**LOC100810595, Calnexin, Glycine max [A0A0R0K6C1]**

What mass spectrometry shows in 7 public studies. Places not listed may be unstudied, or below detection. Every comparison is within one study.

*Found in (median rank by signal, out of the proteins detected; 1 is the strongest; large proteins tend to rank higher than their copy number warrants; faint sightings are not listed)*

root; rank 240 of 5500 (1 study)
tofu; rank 130 of 1300 (1 study)
tempeh (microbial community with Glycine max); rank 240 of 1100 (1 study)
radicle; rank 650 of 3100 (1 study)
miso (microbial community with Glycine max); rank 520 of 1200 (1 study)
leaf; rank 1200 of 4500 (2 studies, 460 to 1900)
alternative protein food; rank 1200 of 4300 (1 study)
seed; rank 1500 of 3500 (1 study)